Title: PDIL5-1 (Protein disulfide-isomerase 5-1), Arabidopsis thaliana

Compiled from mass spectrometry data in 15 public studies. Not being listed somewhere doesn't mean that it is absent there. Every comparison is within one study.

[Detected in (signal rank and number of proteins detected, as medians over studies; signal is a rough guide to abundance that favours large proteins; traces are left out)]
root  no. 1700 of 7100 (4 studies, 1700 to 2600)
leaf  no. 1800 of 4000 (2 studies, 600 to 3000)
mature pollen  no. 2300 of 3700 (1 study)
whole plant  no. 3600 of 8500 (2 studies, 2700 to 4500)
leaf epidermis  no. 2400 of 3700 (1 study)
shoot  no. 3000 of 5300 (2 studies, 2800 to 3100)
seedling  no. 2900 of 5000 (3 studies, 1500 to 4600)
cell suspension culture  no. 3100 of 4800 (1 study)
seed  no. 5100 of 7800 (1 study)

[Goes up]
nitrogen starvation vs control with nitrogen, in Arabidopsis thaliana Col-0 plants: 1.6× (n=4)

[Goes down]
48 h white light vs 0 h (etiolated), in whole seedlings of Arabidopsis thaliana Col-0 grown 3 days in the dark: 1.7× (n=3)
72 h white light vs 0 h (etiolated), in whole seedlings of Arabidopsis thaliana Col-0 grown 3 days in the dark: 1.7× (n=3)
96 h white light vs 0 h (etiolated), in whole seedlings of Arabidopsis thaliana Col-0 grown 3 days in the dark: 1.8× (n=3)
carbon starvation vs control with carbon, in Arabidopsis thaliana Col-0 plants: 1.9× (n=4)